## Homo sapiens PRNP (Major prion protein) (entries 1 to 217 of 652)

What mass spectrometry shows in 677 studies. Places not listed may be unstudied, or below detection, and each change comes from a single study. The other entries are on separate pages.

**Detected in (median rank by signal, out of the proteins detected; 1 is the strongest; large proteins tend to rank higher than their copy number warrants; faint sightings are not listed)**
- cerebrospinal fluid	rank 130 of 720 (32 studies, middle half 69 to 180)
- motor cortex	rank 280 of 3000 (1 study)
- urine	rank 170 of 900 (13 studies, middle half 140 to 170)
- temporal cortex	rank 430 of 4800 (2 studies, 320 to 540)
- perirhinal cortex	rank 490 of 4900 (1 study)
- entorhinal cortex	rank 500 of 4800 (1 study)
- LX-2 cells	rank 700 of 7300 (2 studies, 500 to 900)
- CA1 region of hippocampus	rank 610 of 5300 (1 study)
- cerebral cortex	rank 620 of 5500 (5 studies, 260 to 1900)
- MDA-MB-435 cells	rank 390 of 2000 (1 study)
- WM239A cells	rank 760 of 7200 (1 study)
- brainstem	rank 600 of 4000 (1 study)
- right atrial appendage	rank 610 of 3900 (1 study)
- A375R cells	rank 780 of 5600 (1 study)
- aqueous humor	rank 310 of 780 (5 studies, 210 to 650)
- CuFi-5 cells	rank 690 of 3700 (1 study)
- thoracic aorta	rank 950 of 6800 (1 study)
- white matter	rank 660 of 3100 (4 studies, 340 to 2300)
- prefrontal cortex	rank 840 of 5000 (2 studies, 280 to 1400)
- hippocampus	rank 800 of 4100 (4 studies, 490 to 1900)
- olfactory bulb	rank 690 of 3000 (2 studies, 560 to 820)
- SK-HEP-1 cells	rank 790 of 3600 (1 study)
- ovary	rank 830 of 3600 (2 studies, 800 to 870)
- platelets	rank 840 of 3600 (2 studies, 780 to 900)
- amniotic fluid	rank 590 of 1700 (2 studies, 350 to 820)
- brain	rank 880 of 3800 (5 studies, 17 to 1700)
- frontal cortex	rank 870 of 3700 (5 studies, 210 to 2000)
- vitreous humor	rank 350 of 600 (4 studies, 300 to 380)
- H1299 cells	rank 1300 of 7300 (3 studies, 1100 to 5100)
- MFM223 and MDA-MB-231 cells	rank 1300 of 6900 (1 study)
- dentate gyrus	rank 1100 of 4900 (1 study)
- SCC-25 cells	rank 940 of 3300 (1 study)
- temporal lobe	rank 1000 of 3800 (1 study)
- limbal epithelial stem cells	rank 1100 of 4100 (1 study)
- epidermal keratinocytes	rank 900 of 2900 (3 studies, 570 to 980)
- A549-ACE2 cells (Homo sapiens with Severe acute respiratory syndrome-related coronavirus)	rank 1300 of 5700 (1 study)
- hTERT-BJ-5ta fibroblasts	rank 820 of 2300 (1 study)
- substantia nigra	rank 1300 of 5000 (2 studies, 780 to 1800)
- Hs 578T cells	rank 1400 of 5800 (1 study)
- blood	rank 1100 of 3400 (1 study)
- Ewing sarcoma cells	rank 1600 of 7300 (1 study)
- dermal fibroblasts	rank 1400 of 5700 (9 studies, middle half 1300 to 1900)
- dental pulp	rank 570 of 870 (1 study)
- colon submucosa/wall	rank 1100 of 3000 (1 study)
- high-grade glioma	rank 1100 of 3500 (2 studies, 1100 to 1200)
- retinal pigment epithelium	rank 1700 of 7100 (1 study)
- bone marrow mesenchymal stromal cells	rank 1400 of 4800 (2 studies, 1000 to 1800)
- aortic valve	rank 1200 of 3800 (1 study)
- PC-3 cells	rank 1700 of 6900 (7 studies, 1200 to 3400)
- meninges	rank 1100 of 2800 (2 studies, 520 to 1700)
- urinary bladder	rank 1400 of 4600 (1 study)
- BLM cells	rank 1900 of 7700 (1 study)
- NCI-H1975 cells	rank 1600 of 5500 (2 studies, 1400 to 1700)
- bronchoalveolar lavage fluid	rank 940 of 2000 (1 study)
- U251 cells	rank 1600 of 5400 (3 studies, 1300 to 4500)
- sperm	rank 1500 of 5000 (4 studies, 1200 to 2000)
- SiHa cells (Homo sapiens with Human papillomavirus type 16)	rank 1300 of 3900 (1 study)
- HaCaT cells	rank 1400 of 3900 (6 studies, 700 to 3500)
- IMR-90 cells	rank 1900 of 7500 (1 study)
- A549-ACE2 cells	rank 1700 of 6000 (2 studies, 1100 to 2300)
- femoral artery	rank 1300 of 3600 (1 study)
- synovial fibroblasts	rank 1700 of 6000 (1 study)
- A431 cells	rank 2000 of 8000 (2 studies, 1800 to 2200)
- LPS141 cells	rank 1800 of 6600 (1 study)
- SK-MEL-147 cells	rank 2000 of 8000 (1 study)
- meningioma	rank 1000 of 2100 (1 study)
- HT-1080 cells	rank 1900 of 6600 (4 studies, 1200 to 4300)
- parietal cortex	rank 1400 of 3700 (1 study)
- SK-MEL-28 cells	rank 1900 of 7000 (2 studies, 1800 to 2100)
- hepatic stellate cells	rank 1800 of 6400 (1 study)
- skeletal muscle myotubes	rank 1400 of 3600 (1 study)
- BJ-5ta cells	rank 1900 of 6400 (1 study)
- skin fibroblasts	rank 1600 of 4500 (6 studies, 1000 to 2700)
- intrahepatic cholangiocarcinoma cell lines	rank 1200 of 2700 (1 study)
- occipital cortex	rank 1500 of 3800 (1 study)
- valve interstitial cells	rank 2100 of 7600 (1 study)
- trigeminal ganglion	rank 1200 of 2300 (1 study)
- QH cells	rank 1400 of 3500 (1 study)
- A549-ACE2 cells (Homo sapiens with Severe acute respiratory syndrome coronavirus 2)	rank 1900 of 6000 (2 studies, 1300 to 2500)
- 3D bone model	rank 1400 of 3300 (1 study)
- outer annulus fibrosus	rank 970 of 1500 (1 study)
- bronchial epithelial cells (Homo sapiens with Severe acute respiratory syndrome-related coronavirus)	rank 1900 of 5400 (1 study)
- Hs 766T cells	rank 1300 of 2700 (1 study)
- premotor cortex	rank 1500 of 3700 (1 study)
- intracellular in epithelial cells (Pseudomonas aeruginosa with Homo sapiens)	rank 1700 of 4200 (1 study)
- H4 cells	rank 1800 of 5100 (1 study)
- GAMG cells	rank 2100 of 7000 (2 studies, 1800 to 2500)
- MRC-5 cells	rank 1600 of 3600 (2 studies, 650 to 2500)
- endothelial colony forming cells	rank 2400 of 8300 (1 study)
- cerebellum	rank 1600 of 3700 (5 studies, 790 to 2000)
- blood platelets	rank 1200 of 1900 (3 studies, 900 to 2800)
- interventricular septum	rank 1900 of 5400 (1 study)
- 143B cells	rank 1800 of 4500 (1 study)
- HFFF2 cells	rank 2200 of 6700 (1 study)
- epithelial cells	rank 1400 of 2900 (1 study)
- SCaBER cells	rank 2000 of 5400 (1 study)
- OE33 cells	rank 1800 of 4600 (2 studies, 1400 to 2300)
- JSQ-3 cells	rank 1600 of 3300 (1 study)
- hippocampal graft (Homo sapiens with Mus musculus)	rank 2400 of 7600 (1 study)
- HFF-1 cells	rank 1900 of 4700 (4 studies, 690 to 3200)
- fibroblasts	rank 2300 of 6800 (5 studies, 1500 to 3800)
- HBEC3-KT cells	rank 1900 of 4600 (1 study)
- myotubes	rank 1400 of 2500 (1 study)
- microglia	rank 2400 of 7200 (1 study)
- MIA PaCa-2 cells	rank 2200 of 6100 (9 studies, middle half 1500 to 3300)
- tumor pericytes	rank 2100 of 5600 (1 study)
- HCT-15 cells	rank 2200 of 5900 (2 studies, 990 to 3400)
- myocardium	rank 2200 of 6000 (1 study)
- N/TERT-1 keratinocytes	rank 2400 of 6900 (1 study)
- glioma stem cells	rank 2400 of 7000 (3 studies, 2000 to 4000)
- brown adipocytes	rank 1600 of 3100 (1 study)
- telencephalic organoids	rank 2200 of 5900 (1 study)
- colon	rank 2200 of 5600 (2 studies, 1800 to 2500)
- iPSC-derived neurons	rank 2400 of 6900 (3 studies, 2100 to 4300)
- bronchial epithelial cells (Homo sapiens with Severe acute respiratory syndrome coronavirus 2)	rank 2100 of 5400 (1 study)
- H460 cells	rank 1600 of 3000 (1 study)
- Kasumi-1 cells	rank 2000 of 4500 (1 study)
- bronchial epithelial cells	rank 2200 of 5500 (1 study)
- iPSC-derived midbrain dopaminergic neurons	rank 2400 of 6800 (2 studies, 1700 to 3200)
- BxPC-3 cells	rank 1400 of 2400 (1 study)
- NCI-H1650 cells	rank 1700 of 3300 (1 study)
- U-87 MG cells	rank 2600 of 7900 (2 studies, 2500 to 2800)
- MDA-MB-231 cells	rank 2000 of 4500 (25 studies, middle half 1300 to 2300)
- coronary artery smooth muscle cells	rank 1800 of 3600 (2 studies, 1200 to 2300)
- HPDE cells	rank 1500 of 2500 (1 study)
- prostate cancer cells	rank 2000 of 4500 (2 studies, 760 to 3300)
- HepG2 cells	rank 2500 of 7200 (15 studies, middle half 2000 to 3100)
- tonsil	rank 2100 of 5000 (1 study)
- skin organoid epidermis	rank 2500 of 7100 (1 study)
- iPSC-derived dopaminergic neurons	rank 2800 of 8800 (1 study)
- SW480 cells	rank 2700 of 7900 (5 studies, 1600 to 4600)
- cytotrophoblast progenitor cells	rank 1600 of 2900 (1 study)
- glioblastoma primary cells	rank 1700 of 3200 (1 study)
- foreskin fibroblasts	rank 1700 of 3000 (3 studies, 850 to 2700)
- bone marrow mesenchymal progenitor cells	rank 1800 of 3500 (1 study)
- PL45 cells	rank 1500 of 2500 (1 study)
- MelJuSo cells	rank 2200 of 5000 (2 studies, 1900 to 2400)
- NCH82 cells	rank 1600 of 2600 (1 study)
- jejunal enteroids	rank 2500 of 6700 (1 study)
- SK-MEL-2 cells	rank 2500 of 6600 (1 study)
- ES-2 cells	rank 2200 of 4800 (1 study)
- uterine fluid	rank 1500 of 2400 (1 study)
- MCF10A cells	rank 2600 of 6800 (6 studies, 1500 to 3800)
- skin mast cells	rank 1700 of 2900 (1 study)
- blood outgrowth endothelial cells	rank 2900 of 8300 (1 study)
- glioblastoma stem cells	rank 1600 of 2500 (1 study)
- HUVEC-CS cells	rank 2400 of 5900 (1 study)
- fibroblasts (Homo sapiens with Human betaherpesvirus 5)	rank 2600 of 6900 (1 study)
- keratinocytes	rank 2100 of 4200 (5 studies, 1000 to 2100)
- heart	rank 2100 of 4200 (3 studies, 1100 to 2500)
- Purkinje cells	rank 1900 of 3400 (1 study)
- cerebral organoids	rank 2700 of 6800 (3 studies, 1600 to 4200)
- HSC-6 cells	rank 1900 of 3200 (1 study)
- SNU-387 cells	rank 2600 of 6300 (2 studies)
- adipose tissue mast cells	rank 1800 of 3000 (1 study)
- H1975 cells	rank 1800 of 3000 (1 study)
- glioblastoma	rank 2600 of 6200 (2 studies, 1300 to 3900)
- medulloblastoma tumor	rank 3000 of 8300 (1 study)
- NCI-H838 cells	rank 1800 of 3100 (1 study)
- stratum corneum	rank 2000 of 3500 (1 study)
- liver spheroids	rank 2500 of 5900 (1 study)
- lung	rank 3000 of 8300 (2 studies, 2700 to 3300)
- SU.86.86 cells	rank 2900 of 7900 (1 study)
- KM12C cells	rank 2700 of 6800 (1 study)
- N/TERT keratinocytes	rank 2300 of 4700 (1 study)
- pheochromocytoma cells	rank 2000 of 3600 (1 study)
- VCaP cells	rank 2800 of 7100 (1 study)
- OCI-AML3 cells	rank 2200 of 4300 (1 study)
- SCC61 cells	rank 1900 of 3300 (1 study)
- dermal lymphatic endothelial cells	rank 2300 of 4600 (1 study)
- colorectal cancer organoids	rank 2700 of 6400 (1 study)
- left ventricle	rank 2500 of 5300 (4 studies, 2300 to 2500)
- A549 cells (Homo sapiens with Influenza A virus)	rank 3200 of 8600 (3 studies, 2800 to 3200)
- Huh7 cells	rank 2700 of 6200 (3 studies, 2500 to 3100)
- iris	rank 1800 of 2800 (1 study)
- AC16 cells	rank 2800 of 6500 (2 studies, 2200 to 3400)
- MRC-5 cells (Homo sapiens with Simian adenovirus Y25 with Severe acute respiratory syndrome coronavirus 2)	rank 2700 of 5900 (1 study)
- craniopharyngioma	rank 2100 of 3600 (1 study)
- CD8+ T cells	rank 1800 of 2600 (1 study)
- T cells	rank 2200 of 3900 (4 studies, 2000 to 2500)
- monocyte-derived macrophages	rank 2600 of 5700 (3 studies, 2200 to 3200)
- bone marrow stromal cells	rank 1900 of 2800 (2 studies, 940 to 2800)
- HCC1937 cells	rank 2300 of 4100 (1 study)
- giant cell tumor of bone cells	rank 3000 of 7000 (1 study)
- gingival fibroblasts (Homo sapiens with Human alphaherpesvirus 1)	rank 2600 of 5200 (1 study)
- liver endothelial cells	rank 3300 of 8400 (1 study)
- EA.hy926 cells	rank 3200 of 7900 (2 studies, 1900 to 4400)
- cortical organoids	rank 2700 of 5500 (2 studies, 2100 to 3200)
- colon mucosa	rank 2500 of 4900 (1 study)
- U2OS cells	rank 3000 of 7100 (6 studies, 2000 to 5600)
- SQ20B cells	rank 2100 of 3200 (1 study)
- soleus muscle	rank 2700 of 5800 (1 study)
- NCI-H1568 cells	rank 3100 of 7200 (1 study)
- occipital artery	rank 2400 of 4200 (1 study)
- KGN cells	rank 2500 of 4600 (2 studies, 2300 to 2600)
- head and neck squamous cell carcinoma tumor	rank 3500 of 9200 (1 study)
- pericytes (Homo sapiens with Human immunodeficiency virus 1 with Severe acute respiratory syndrome coronavirus 2)	rank 2900 of 6500 (1 study)
- bone marrow mesenchymal stem cells	rank 3100 of 7100 (1 study)
- OMM2.3 cells	rank 2100 of 3300 (1 study)
- cholangiocytes	rank 3200 of 7500 (1 study)
- A549 cells	rank 3000 of 6500 (22 studies, middle half 2500 to 3300)
- BT-549 cells	rank 3100 of 7000 (3 studies, 1900 to 4200)
- neutrophils	rank 2600 of 5000 (1 study)
- breast	rank 3000 of 6600 (2 studies, 3000 to 3100)
- rectal cancer	rank 2400 of 4000 (1 study)
- midbrain organoids	rank 3000 of 6300 (1 study)
- HSMM-C3 cells	rank 2400 of 4100 (1 study)
- CaOV3 cells	rank 2700 of 5000 (1 study)
- A-498 cells	rank 3300 of 7400 (1 study)
- SW620 cells	rank 3100 of 6800 (3 studies, 1900 to 3300)
- adipose-derived stem cells	rank 2100 of 3100 (1 study)
- HFF-1 cells (Homo sapiens with Monkeypox virus)	rank 2100 of 3000 (1 study)
- HT-29 cells	rank 3700 of 9100 (3 studies, 2800 to 4300)
- MDA-MB-468 cells	rank 3100 of 6700 (1 study)
- paraganglioma	rank 2300 of 3500 (1 study)
- brain organoids (Homo sapiens with Oropouche virus)	rank 2800 of 5200 (1 study)
- osteosarcoma cells	rank 3300 of 7100 (1 study)